## DG 17:1_18:2

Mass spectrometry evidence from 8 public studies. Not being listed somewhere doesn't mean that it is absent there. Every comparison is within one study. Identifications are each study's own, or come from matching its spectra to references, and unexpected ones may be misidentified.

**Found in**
* liver (Mus musculus); 4 studies
* subcutaneous adipose tissue (Homo sapiens); 1 study
* visceral adipose tissue (Homo sapiens); 1 study
* adrenal gland (Mus musculus); 1 study
* brown adipose tissue (Mus musculus); 1 study
* ear skin (Mus musculus); 1 study
* kidney (Mus musculus); 1 study
* small intestine (Mus musculus); 1 study
* white adipose tissue (Mus musculus); 1 study
* adipose tissue (Mus musculus); 1 study
* inguinal adipose tissue (Mus musculus); 1 study
* perigonadal adipose tissue (Mus musculus); 1 study
* liver tumor (Mus musculus); 1 study
* perigonadal white adipose tissue (Mus musculus); 1 study

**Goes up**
* Fads2 knockout vs wild type, in liver of 8-10 week old male C57BL/6J mice: 2.9-fold (n=3)
* adipocyte-specific HSL knockout vs control, in perigonadal white adipose tissue of adult mice: 8.6-fold (n=4)